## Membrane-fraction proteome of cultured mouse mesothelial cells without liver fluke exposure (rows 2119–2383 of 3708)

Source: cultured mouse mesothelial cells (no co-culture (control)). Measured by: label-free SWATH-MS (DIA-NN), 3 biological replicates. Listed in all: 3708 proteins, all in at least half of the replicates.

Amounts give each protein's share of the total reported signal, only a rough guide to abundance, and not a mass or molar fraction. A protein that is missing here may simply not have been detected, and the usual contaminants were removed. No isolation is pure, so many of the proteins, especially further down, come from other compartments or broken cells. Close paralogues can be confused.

rank	symbol	accession	protein name	amount (ppm)	seen in	known location
2119	Itgav	P43406	Integrin alpha-V	40	3/3	cell membrane and cell junction
2120	Trip11	E9Q512	Thyroid hormone receptor interactor 11	40	3/3	
2121	Twf2	Q9Z0P5	Twinfilin-2	40	3/3	cytoplasm and cytoskeleton
2122	Cul5	Q9D5V5	Cullin-5	40	3/3	nucleus
2123	Tma7	Q8K003	Translation machinery-associated protein 7	40	3/3	
2124	Ttll12	Q3UDE2	Tubulin--tyrosine ligase-like protein 12	40	3/3	cytoplasm and midbody
2125	Rfc5	Q9D0F6	Replication factor C subunit 5	40	3/3	nucleus
2126	Slc35b2	Q91ZN5	Adenosine 3'-phospho 5'-phosphosulfate transporter 1	40	3/3	Golgi
2127	Mdn1	A2ANY6	Midasin	40	3/3	
2128	Utp18	Q5SSI6	U3 small nucleolar RNA-associated protein 18 homolog	40	3/3	nucleus and nucleolus
2129	RtcA	Q9D7H3	RNA 3'-terminal phosphate cyclase	40	3/3	nucleus and nucleoplasm
2130	Strn3	Q9ERG2	Striatin-3	40	3/3	cytoplasm and membrane
2131	Gns	Q8BFR4	N-acetylglucosamine-6-sulfatase	40	3/3	lysosome
2132	Mtx2	O88441	Metaxin-2	40	3/3	mitochondrion
2133	Arglu1	Q3UL36	Arginine and glutamate-rich protein 1	40	3/3	nucleus and chromosome
2134	Zc3h18	Q0P678	Zinc finger CCCH domain-containing protein 18	40	3/3	nucleus
2135	Dazap1	Q9JII5	DAZ-associated protein 1	40	3/3	cytoplasm and nucleus
2136	Adsl	P54822	Adenylosuccinate lyase	40	3/3	
2137	Mbnl1	Q9JKP5	Muscleblind-like protein 1	40	3/3	nucleus and cytoplasm
2138	Chd4	Q6PDQ2	Chromodomain-helicase-DNA-binding protein 4	39	3/3	nucleus and cytoplasm
2139	Slc1a4	O35874	Neutral amino acid transporter A	39	3/3	membrane and melanosome
2140	Phyh	O35386	Phytanoyl-CoA dioxygenase, peroxisomal	39	3/3	peroxisome
2141	Leo1	Q5XJE5	RNA polymerase-associated protein LEO1	39	3/3	nucleus
2142	Vps45	P97390	Vacuolar protein sorting-associated protein 45	39	3/3	Golgi and endosome membrane
2143	Tnpo3	Q6P2B1	Transportin-3	39	3/3	nucleus and cytoplasm
2144	Fxr2	Q9WVR4	RNA-binding protein FXR2	39	3/3	cytoplasm and cytoplasmic ribonucleoprotein granule
2145	Pitpna	P53810	Phosphatidylinositol transfer protein alpha isoform	39	3/3	cytoplasm and nucleus
2146	Ube2l3	P68037	Ubiquitin-conjugating enzyme E2 L3	39	3/3	nucleus and cytoplasm
2147	Tbc1d15	Q9CXF4	TBC1 domain family member 15	39	3/3	cytoplasm
2148	Gstk1	Q9DCM2	Glutathione S-transferase kappa 1	39	3/3	mitochondrion
2149	Pcid2	Q8BFV2	PCI domain-containing protein 2	39	3/3	cytoplasm and nucleus
2150	Cks2	P56390	Cyclin-dependent kinases regulatory subunit 2	39	3/3	
2151	Naa50	Q6PGB6	N-alpha-acetyltransferase 50	39	3/3	cytoplasm and nucleus
2152	Lsm2	O35900	U6 snRNA-associated Sm-like protein LSm2	39	3/3	nucleus
2153	Elp3	Q9CZX0	Elongator complex protein 3	39	3/3	cytoplasm and nucleus
2154	Ei24	Q61070	Etoposide-induced protein 2.4	39	3/3	nucleus and cytoplasm
2155	Htatip2	Q9Z2G9	Protein HTATIP2	39	3/3	cytoplasm
2156	Uqcc2	Q9CQY6	Ubiquinol-cytochrome c reductase complex assembly factor 2	39	3/3	mitochondrion
2157	Glce	Q9EPS3	D-glucuronyl C5-epimerase	39	3/3	Golgi
2158	Rbm22	Q8BHS3	Pre-mRNA-splicing factor RBM22	39	3/3	nucleus and cytoplasm
2159	Ago2	Q8CJG0	Protein argonaute-2	39	3/3	cytoplasm and p-body
2160	Wbp2	P97765	WW domain-binding protein 2	39	3/3	cytoplasm and nucleus
2161	Ccdc134	Q8C7V8	Coiled-coil domain-containing protein 134	39	3/3	endoplasmic reticulum and secreted
2162	Mtap	Q9CQ65	S-methyl-5'-thioadenosine phosphorylase	39	3/3	cytoplasm and nucleus
2163	Txndc11	Q8K2W3	Thioredoxin domain-containing protein 11	39	3/3	endoplasmic reticulum
2164	Wasl	Q91YD9	Actin nucleation-promoting factor WASL	39	3/3	cytoplasm and cytoskeleton
2165	Capns1	O88456	Calpain small subunit 1	38	3/3	cytoplasm and cell membrane
2166	Ccdc12	Q8R344	Coiled-coil domain-containing protein 12	38	3/3	
2167	Triobp	Q99KW3	TRIO and F-actin-binding protein	38	3/3	nucleus and cytoplasm
2168	Npc1	O35604	NPC intracellular cholesterol transporter 1	38	3/3	late endosome membrane and lysosome
2169	Aprt	P08030	Adenine phosphoribosyltransferase	38	3/3	cytoplasm
2170	Srpk1	O70551	SRSF protein kinase 1	38	3/3	cytoplasm and nucleus
2171	Nup35	Q8R4R6	Nucleoporin NUP35	38	3/3	nucleus and nuclear pore complex
2172	Pdia5	Q921X9	Protein disulfide-isomerase A5	38	3/3	endoplasmic reticulum
2173	Ylpm1	Q9R0I7	YLP motif-containing protein 1	38	3/3	nucleus
2174	Pfdn1	Q9CWM4	Prefoldin subunit 1	38	3/3	
2175	Ano6	Q6P9J9	Anoctamin-6	38	3/3	cell membrane
2176	Man2b2	O54782	Epididymis-specific alpha-mannosidase	38	3/3	secreted
2177	Map2k1	P31938	Dual specificity mitogen-activated protein kinase kinase 1	38	3/3	cytoplasm and cytoskeleton
2178	Slx9	P58468	Ribosome biogenesis protein SLX9 homolog	38	3/3	nucleus and nucleolus
2179	Atad1	Q9D5T0	Outer mitochondrial transmembrane helix translocase	38	3/3	mitochondrion and peroxisome
2180	Cwc15	Q9JHS9	Spliceosome-associated protein CWC15 homolog	38	3/3	nucleus
2181	Prkar2a	P12367	cAMP-dependent protein kinase type II-alpha regulatory subunit	38	3/3	cytoplasm and cell membrane
2182	Syne2	Q6ZWQ0	Nesprin-2	38	3/3	nucleus and sarcoplasmic reticulum membrane
2183	Pura	P42669	Transcriptional activator protein Pur-alpha	38	3/3	nucleus
2184	Commd3	Q63829	COMM domain-containing protein 3	38	3/3	cytoplasm and nucleus
2185	Pithd1	Q8BWR2	PITH domain-containing protein 1	38	3/3	cytoplasm
2186	Add2	Q9QYB8	Beta-adducin	38	3/3	cytoplasm and cytoskeleton
2187	Rcbtb2	Q99LJ7	RCC1 and BTB domain-containing protein 2	38	3/3	cytoplasmic vesicle and secretory vesicle
2188	Coro7	Q9D2V7	Coronin-7	38	3/3	Golgi and cytoplasmic vesicle
2189	Hmgcs1	Q8JZK9	Hydroxymethylglutaryl-CoA synthase, cytoplasmic	38	3/3	cytoplasm
2190	Smarca4	Q3TKT4	SWI/SNF-related matrix-associated actin-dependent regulator of chromatin subfamily A member 4	38	3/3	nucleus
2191	Polr1a	O35134	DNA-directed RNA polymerase I subunit RPA1	38	3/3	nucleus and nucleolus
2192	Ywhab	Q9CQV8	14-3-3 protein beta/alpha	38	3/3	cytoplasm and melanosome
2193	Nit2	Q9JHW2	Omega-amidase NIT2	38	3/3	cytoplasm
2194	Dnm2	P39054	Dynamin-2	37	3/3	cytoplasm and cytoskeleton
2195	Vps4b	P46467	Vacuolar protein sorting-associated protein 4B	37	3/3	late endosome membrane
2196	Sorbs3	Q9R1Z8	Vinexin	37	3/3	cell junction and focal adhesion
2197	Mphosph10	Q810V0	U3 small nucleolar ribonucleoprotein protein MPP10	37	3/3	nucleus and nucleolus
2198	Chid1	Q922Q9	Chitinase domain-containing protein 1	37	3/3	secreted and lysosome
2199	Acaca	Q5SWU9	Acetyl-CoA carboxylase 1	37	3/3	cytoplasm and cytosol
2200	Cyfip2/Cyfip1	Q5SQX6	Cytoplasmic FMR1-interacting protein 2	37	3/3	cytoplasm and nucleus
2201	Exosc8	Q9D753	Exosome complex component RRP43	37	3/3	cytoplasm and nucleus
2202	Pam	P97467	Peptidyl-glycine alpha-amidating monooxygenase	37	3/3	cytoplasmic vesicle and secretory vesicle membrane
2203	Xpo5	Q924C1	Exportin-5	37	3/3	nucleus and cytoplasm
2204	Csnk1a1	Q8BK63	Casein kinase I isoform alpha	37	3/3	cytoplasm and cytoskeleton
2205	H1-5	P43276	Histone H1.5	37	3/3	nucleus and chromosome
2206	Utp14a	Q640M1	U3 small nucleolar RNA-associated protein 14 homolog A	37	3/3	nucleus and nucleolus
2207	Rbm12	Q8R4X3	RNA-binding protein 12	37	3/3	nucleus
2208	Cryz	P47199	Quinone oxidoreductase	37	3/3	cytoplasm
2209	Supv3l1	Q80YD1	ATP-dependent RNA helicase SUPV3L1, mitochondrial	37	3/3	nucleus and mitochondrion
2210	Isy1	Q69ZQ2	Pre-mRNA-splicing factor ISY1 homolog	37	3/3	nucleus
2211	Cers2	Q924Z4	Ceramide synthase 2	37	3/3	endoplasmic reticulum
2212	Sh3bgrl3	Q91VW3	SH3 domain-binding glutamic acid-rich-like protein 3	37	3/3	cytoplasm and cytosol
2213	Ppat	Q8CIH9	Amidophosphoribosyltransferase	37	3/3	
2214	Bphl	Q8R164	Serine hydrolase BPHL	37	3/3	mitochondrion
2215	Snip1	Q8BIZ6	Smad nuclear-interacting protein 1	37	3/3	nucleus
2216	Dhrs13	Q5SS80	Dehydrogenase/reductase SDR family member 13	37	3/3	secreted
2217	Dbnl	Q62418	Drebrin-like protein	36	3/3	cytoplasm and cytoskeleton
2218	Ahctf1	Q8CJF7	Protein ELYS	36	3/3	chromosome and centromere
2219	Ero1b	Q8R2E9	ERO1-like protein beta	36	3/3	endoplasmic reticulum
2220	Usp19	Q3UJD6	Ubiquitin carboxyl-terminal hydrolase 19	36	3/3	endoplasmic reticulum
2221	Ppfibp1	Q8C8U0	Liprin-beta-1	36	3/3	cytoplasm and cell cortex
2222	Dpp7	Q9ET22	Dipeptidyl peptidase 2	36	3/3	lysosome and cytoplasmic vesicle
2223	Pcnp	Q6P8I4	PEST proteolytic signal-containing nuclear protein	36	3/3	nucleus
2224	AW551984	Q8BGF0	von Willebrand factor A domain-containing protein 5A	36	3/3	
2225	Unc45a	Q99KD5	Protein unc-45 homolog A	36	3/3	cytoplasm and perinuclear region
2226	Lmnb1	P14733	Lamin-B1	36	3/3	nucleus
2227	Lamtor2	Q9JHS3	Ragulator complex protein LAMTOR2	36	3/3	late endosome membrane and lysosome
2228	Mrps31	Q61733	Small ribosomal subunit protein mS31	36	3/3	mitochondrion
2229	Kiaa2013	Q91X21	Uncharacterized protein KIAA2013	36	3/3	membrane
2230	Rsl24d1	Q99L28	Probable ribosome biogenesis protein RLP24	36	3/3	nucleus and nucleolus
2231	Dnajc25	A2ALW5	DnaJ homolog subfamily C member 25	36	3/3	membrane
2232	Slc4a2	P13808	Anion exchange protein 2	36	3/3	apical cell membrane and basolateral cell membrane
2233	Sfswap	Q3USH5	Splicing factor, suppressor of white-apricot homolog	36	3/3	nucleus
2234	Rcc1	Q8VE37	Regulator of chromosome condensation	36	3/3	nucleus and chromosome
2235	Prrc2c	Q3TLH4	Protein PRRC2C	36	3/3	cytoplasm and stress granule
2236	Elac2	Q80Y81	Zinc phosphodiesterase ELAC protein 2	36	3/3	mitochondrion and nucleus
2237	Gpc1	Q9QZF2	Glypican-1	36	3/3	cell membrane and endosome
2238	Adh5	P28474	Alcohol dehydrogenase class-3	36	3/3	cytoplasm
2239	Antxr2	Q6DFX2	Anthrax toxin receptor 2	36	3/3	membrane
2240	Vps16	Q920Q4	Vacuolar protein sorting-associated protein 16 homolog	36	3/3	late endosome membrane and lysosome
2241	Acad11	Q80XL6	Acyl-CoA dehydrogenase family member 11	36	2/3	peroxisome and mitochondrion
2242	Phip	Q8VDD9	PH-interacting protein	36	3/3	nucleus
2243	Ddrgk1	Q80WW9	DDRGK domain-containing protein 1	36	3/3	endoplasmic reticulum
2244	Atpaf2	Q91YY4	ATP synthase mitochondrial F1 complex assembly factor 2	36	3/3	mitochondrion
2245	Rpa3	Q9CQ71	Replication protein A 14 kDa subunit	35	3/3	nucleus
2246	Osbpl5	Q9ER64	Oxysterol-binding protein-related protein 5	35	3/3	endoplasmic reticulum
2247	Rbm19	Q8R3C6	Probable RNA-binding protein 19	35	3/3	nucleus and nucleolus
2248	Ube2j1	Q9JJZ4	Ubiquitin-conjugating enzyme E2 J1	35	3/3	endoplasmic reticulum
2249	Zc3hc1	Q80YV2	Zinc finger C3HC-type protein 1	35	3/3	nucleus
2250	Inf2	Q0GNC1	Inverted formin-2	35	3/3	cytoplasm and perinuclear region
2251	Myg1	Q9JK81	MYG1 exonuclease	35	3/3	nucleus and nucleoplasm
2252	Prepl	Q8C167	Prolyl endopeptidase-like	35	3/3	cytoplasm and cytosol
2253	Ctbp2	P56546	C-terminal-binding protein 2	35	3/3	nucleus and synapse
2254	Fars2	Q99M01	Phenylalanine--tRNA ligase, mitochondrial	35	3/3	mitochondrion
2255	Cops4	O88544	COP9 signalosome complex subunit 4	35	3/3	cytoplasm and nucleus
2256	Nkap	Q9D0F4	NF-kappa-B-activating protein	35	3/3	nucleus
2257	Virma	A2AIV2	Protein virilizer homolog	35	3/3	nucleus and nucleoplasm
2258	Cdk4	P30285	Cyclin-dependent kinase 4	35	3/3	cytoplasm and nucleus
2259	Ptpn2	Q06180	Tyrosine-protein phosphatase non-receptor type 2	35	3/3	endoplasmic reticulum and nucleus
2260	Sars1	P26638	Serine--tRNA ligase, cytoplasmic	35	3/3	cytoplasm and nucleus
2261	Pole3	Q9JKP7	DNA polymerase epsilon subunit 3	35	3/3	nucleus
2262	Tollip	Q9QZ06	Toll-interacting protein	35	3/3	cytoplasm and endosome
2263	Pex6	Q99LC9	Peroxisomal ATPase PEX6	35	2/3	cytoplasm and cytosol
2264	Nagpa	Q8BJ48	N-acetylglucosamine-1-phosphodiester alpha-N-acetylglucosaminidase	35	3/3	Golgi
2265	Vps25	Q9CQ80	Vacuolar protein-sorting-associated protein 25	35	3/3	cytoplasm and endosome membrane
2266	Mcm3ap	Q9WUU9	Germinal-center associated nuclear protein	35	3/3	cytoplasm and nucleus
2267	Pgm1	Q9D0F9	Phosphoglucomutase-1	35	3/3	cytoplasm
2268	Spout1	Q3UHX9	28S rRNA (uridine-N(3))-methyltransferase	35	3/3	cytoplasm and cytoskeleton
2269	Timm10b	Q9WV96	Mitochondrial import inner membrane translocase subunit Tim10 B	35	3/3	mitochondrion
2270	Edc3	Q8K2D3	Enhancer of mRNA-decapping protein 3	35	3/3	cytoplasm and p-body
2271	Asns	Q61024	Asparagine synthetase [glutamine-hydrolyzing]	35	3/3	
2272	Kct2	Q8K201	Keratinocyte-associated transmembrane protein 2	35	3/3	membrane
2273	Maoa	Q64133	Amine oxidase [flavin-containing] A	35	3/3	mitochondrion
2274	Ctbp1	O88712	C-terminal-binding protein 1	35	3/3	cytoplasm and nucleus
2275	B4galt7	Q8R087	Beta-1,4-galactosyltransferase 7	35	3/3	Golgi
2276	Comtd1	Q8BIG7	Catechol O-methyltransferase domain-containing protein 1	35	3/3	membrane
2277	Rbbp6	P97868	E3 ubiquitin-protein ligase RBBP6	35	3/3	nucleus and nucleolus
2278	Hint1	P70349	Adenosine 5'-monophosphoramidase HINT1	35	3/3	cytoplasm and nucleus
2279	Eef1e1	Q9D1M4	Eukaryotic translation elongation factor 1 epsilon-1	35	3/3	cytoplasm and nucleus
2280	Ppp1cc	P63087	Serine/threonine-protein phosphatase PP1-gamma catalytic subunit	35	3/3	cytoplasm and nucleus
2281	Eps15	P42567	Epidermal growth factor receptor substrate 15	35	3/3	cytoplasm and cell membrane
2282	Abhd12	Q99LR1	Lysophosphatidylserine lipase ABHD12	34	3/3	endoplasmic reticulum and mitochondrion
2283	Marchf6	Q6ZQ89	E3 ubiquitin-protein ligase MARCHF6	34	3/3	endoplasmic reticulum
2284	Huwe1	Q7TMY8	E3 ubiquitin-protein ligase HUWE1	34	3/3	cytoplasm and nucleus
2285	Pex3	Q9QXY9	Peroxisomal biogenesis factor 3	34	3/3	peroxisome
2286	Pxdn	Q3UQ28	Peroxidasin homolog	34	3/3	secreted and extracellular space
2287	Sdad1	Q80UZ2	Protein SDA1 homolog	34	3/3	nucleus and nucleolus
2288	Aldh1a7/Aldh1a1	O35945	Aldehyde dehydrogenase, cytosolic 1	34	3/3	cytoplasm
2289	Cwc22	Q8C5N3	Pre-mRNA-splicing factor CWC22 homolog	34	3/3	nucleus
2290	Esf1	Q3V1V3	ESF1 homolog	34	3/3	nucleus and nucleolus
2291	Tmem87a	Q8BXN9	Transmembrane protein 87A	34	3/3	cell membrane and Golgi
2292	Pard6b	Q9JK83	Partitioning defective 6 homolog beta	34	3/3	cytoplasm and cell membrane
2293	Abcb5	B5X0E4	ATP-binding cassette sub-family B member 5	34	3/3	cell membrane
2294	Nedd8	P29595	Ubiquitin-like protein NEDD8	34	3/3	nucleus
2295	Snx6	Q6P8X1	Sorting nexin-6	34	3/3	early endosome membrane and cytoplasmic vesicle
2296	Actl6a	Q9Z2N8	Actin-like protein 6A	34	3/3	nucleus
2297	Sart3	Q9JLI8	Spliceosome associated factor 3, U4/U6 recycling protein	34	3/3	nucleus and nucleoplasm
2298	Rfc4	Q99J62	Replication factor C subunit 4	34	3/3	nucleus
2299	Eif1ax	Q8BMJ3	Eukaryotic translation initiation factor 1A, X-chromosomal	34	3/3	cytoplasm
2300	M6pr	P24668	Cation-dependent mannose-6-phosphate receptor	34	3/3	lysosome
2301	Jak1	P52332	Tyrosine-protein kinase JAK1	34	3/3	endomembrane system
2302	Dhx16	G3X8X0	Pre-mRNA-splicing factor ATP-dependent RNA helicase DHX16	34	3/3	
2303	Xpo7	Q9EPK7	Exportin-7	34	3/3	cytoplasm and nucleus
2304	Hddc2	Q3SXD3	5'-deoxynucleotidase HDDC2	34	3/3	
2305	Mpp1	P70290	55 kDa erythrocyte membrane protein	34	3/3	cell membrane and cell projection
2306	Cdk14	O35495	Cyclin-dependent kinase 14	34	3/3	cell membrane and cytoplasm
2307	Ncapd2	Q8K2Z4	Condensin complex subunit 1	34	3/3	nucleus and cytoplasm
2308	Micu1	Q8VCX5	Calcium uptake protein 1, mitochondrial	34	3/3	mitochondrion
2309	Gfer	P56213	FAD-linked sulfhydryl oxidase ALR	34	3/3	mitochondrion
2310	Brd4	Q9ESU6	Bromodomain-containing protein 4	34	3/3	nucleus and chromosome
2311	Nubpl	Q9CWD8	Iron-sulfur cluster transfer protein NUBPL	34	3/3	mitochondrion
2312	Cyrib	Q921M7	CYFIP-related Rac1 interactor B	34	3/3	membrane and mitochondrion
2313	Use1	Q9CQ56	Vesicle transport protein USE1	34	3/3	endoplasmic reticulum
2314	Ykt6	Q9CQW1	Synaptobrevin homolog YKT6	34	3/3	cytoplasm and cytosol
2315	Stx16	Q8BVI5	Syntaxin-16	34	3/3	Golgi
2316	Sord	Q64442	Sorbitol dehydrogenase	34	3/3	mitochondrion and cell projection
2317	Gtf2i	Q9ESZ8	General transcription factor II-I	33	3/3	cytoplasm and nucleus
2318	Smap2	Q7TN29	Stromal membrane-associated protein 2	33	3/3	cytoplasm
2319	Spg21	Q9CQC8	Maspardin	33	3/3	cytoplasm
2320	Adprh	P54923	ADP-ribosylhydrolase ARH1	33	3/3	
2321	Fibp	Q9JI19	Acidic fibroblast growth factor intracellular-binding protein	33	3/3	nucleus and endomembrane system
2322	Pdpr	Q7TSQ8	Pyruvate dehydrogenase phosphatase regulatory subunit, mitochondrial	33	3/3	mitochondrion
2323	Nbas	E9Q411	Neuroblastoma amplified sequence	33	3/3	
2324	Vps33a	Q9D2N9	Vacuolar protein sorting-associated protein 33A	33	3/3	cytoplasmic vesicle and late endosome membrane
2325	Tpbg	Q9Z0L0	Trophoblast glycoprotein	33	3/3	cell membrane
2326	Gm55359	A0A2I3BQS8	Predicted gene, 55359	33	3/3	
2327	Plpp3	Q99JY8	Phospholipid phosphatase 3	33	3/3	cell membrane and basolateral cell membrane
2328	Faah	O08914	Fatty-acid amide hydrolase 1	33	3/3	endoplasmic reticulum and Golgi
2329	Polr2b	Q8CFI7	DNA-directed RNA polymerase II subunit RPB2	33	3/3	nucleus
2330	Drg1	P32233	Developmentally-regulated GTP-binding protein 1	33	3/3	nucleus and cytoplasm
2331	Eif4h	Q9WUK2	Eukaryotic translation initiation factor 4H	33	3/3	cytoplasm and perinuclear region
2332	Serpinb6	Q60854	Serpin B6	33	3/3	cytoplasm
2333	Ndc1	Q8VCB1	Nucleoporin NDC1	33	3/3	nucleus and nuclear pore complex
2334	Wfs1	P56695	Wolframin	33	3/3	endoplasmic reticulum and cytoplasmic vesicle
2335	Snx27	Q3UHD6	Sorting nexin-27	33	3/3	early endosome membrane and cytoplasm
2336	Sugt1	Q9CX34	Protein SGT1 homolog	33	3/3	cytoplasm and nucleus
2337	Cul1	Q9WTX6	Cullin-1	33	3/3	
2338	Carnmt1	Q80UY1	Carnosine N-methyltransferase	33	3/3	cytoplasm and cytosol
2339	Ywhag	P61982	14-3-3 protein gamma	33	3/3	cytoplasm and cytosol
2340	Syne3	Q4FZC9	Nesprin-3	33	3/3	nucleus and rough endoplasmic reticulum
2341	Dync1i2	O88487	Cytoplasmic dynein 1 intermediate chain 2	33	3/3	cytoplasm and cytoskeleton
2342	Abi1	Q8CBW3	Abl interactor 1	33	3/3	cytoplasm and nucleus
2343	Dnm1l	Q8K1M6	Dynamin-1-like protein	33	3/3	cytoplasm and cytosol
2344	Ctsd	P18242	Cathepsin D	33	3/3	lysosome and melanosome
2345	Sap130	Q8BIH0	Histone deacetylase complex subunit SAP130	33	3/3	nucleus
2346	Mat2a	Q3THS6	S-adenosylmethionine synthase isoform type-2	33	3/3	
2347	Atp13a3	Q5XF89	Polyamine-transporting ATPase 13A3	33	3/3	recycling endosome membrane and early endosome membrane
2348	Ints4	Q8CIM8	Integrator complex subunit 4	33	3/3	nucleus and cytoplasm
2349	Svil	Q8K4L3	Supervillin	33	3/3	cell membrane and cytoplasm
2350	Flii	Q9JJ28	Protein flightless-1 homolog	33	3/3	nucleus and cytoplasm
2351	Pom121	Q8K3Z9	Nuclear envelope pore membrane protein POM 121	33	3/3	nucleus and nuclear pore complex
2352	Cfdp1	O88271	Craniofacial development protein 1	33	3/3	chromosome and centromere
2353	Wars1	P32921	Tryptophan--tRNA ligase, cytoplasmic	33	3/3	cytoplasm
2354	Gorab	Q8BRM2	RAB6-interacting golgin	32	3/3	cytoplasm and Golgi
2355	Sec23ip	Q6NZC7	SEC23-interacting protein	32	3/3	cytoplasmic vesicle and copii-coated vesicle membrane
2356	Sh3glb2	Q8R3V5	Endophilin-B2	32	3/3	cytoplasm
2357	L2hgdh	Q91YP0	L-2-hydroxyglutarate dehydrogenase, mitochondrial	32	3/3	mitochondrion
2358	Desi1	Q9CQT7	Desumoylating isopeptidase 1	32	3/3	cytoplasm and nucleus
2359	Smc3	Q9CW03	Structural maintenance of chromosomes protein 3	32	3/3	nucleus and chromosome
2360	Bag2	Q91YN9	BAG family molecular chaperone regulator 2	32	3/3	
2361	Trub2	Q91WG3	Pseudouridylate synthase TRUB2, mitochondrial	32	3/3	mitochondrion
2362	Eif4e2	Q8BMB3	Eukaryotic translation initiation factor 4E type 2	32	3/3	cytoplasm and p-body
2363	Wdr48	Q8BH57	WD repeat-containing protein 48	32	3/3	nucleus and cytoplasm
2364	Msh2	P43247	DNA mismatch repair protein Msh2	32	3/3	nucleus and chromosome
2365	Gtf3c1	Q8K284	General transcription factor 3C polypeptide 1	32	3/3	nucleus
2366	Msi2	Q920Q6	RNA-binding protein Musashi homolog 2	32	3/3	cytoplasm
2367	Ncoa5	Q91W39	Nuclear receptor coactivator 5	32	3/3	nucleus
2368	Aip	O08915	AH receptor-interacting protein	32	3/3	cytoplasm
2369	Znf638	Q61464	Zinc finger protein 638	32	3/3	nucleus
2370	Poglut3	G5E897	Protein O-glucosyltransferase 3	32	3/3	endoplasmic reticulum
2371	Ppt2	O35448	Lysosomal thioesterase PPT2	32	3/3	lysosome
2372	Lyplal1	Q3UFF7	Lysophospholipase-like protein 1	32	3/3	cytoplasm and cytosol
2373	Cd2ap	Q9JLQ0	CD2-associated protein	32	3/3	cytoplasm and cytoskeleton
2374	Stx5	Q8K1E0	Syntaxin-5	32	3/3	endoplasmic reticulum and Golgi
2375	Pacsin2	Q9WVE8	Protein kinase C and casein kinase substrate in neurons protein 2	32	3/3	cytoplasm and cytoskeleton
2376	Fermt2	Q8CIB5	Fermitin family homolog 2	32	3/3	cytoplasm and cell cortex
2377	Mfn1	Q811U4	Mitofusin-1	32	3/3	mitochondrion
2378	Bag3	Q9JLV1	BAG family molecular chaperone regulator 3	32	3/3	nucleus and cytoplasm
2379	Ubash3b	Q8BGG7	Ubiquitin-associated and SH3 domain-containing protein B	32	3/3	cytoplasm and nucleus
2380	Tars1	Q9D0R2	Threonine--tRNA ligase 1, cytoplasmic	32	3/3	cytoplasm
2381	Mrpl53	Q9D1H8	Large ribosomal subunit protein mL53	32	3/3	mitochondrion
2382	Bicd2	Q921C5	Protein bicaudal D homolog 2	32	3/3	Golgi and cytoplasm
2383	Cstf1	Q99LC2	Cleavage stimulation factor subunit 1	32	3/3	nucleus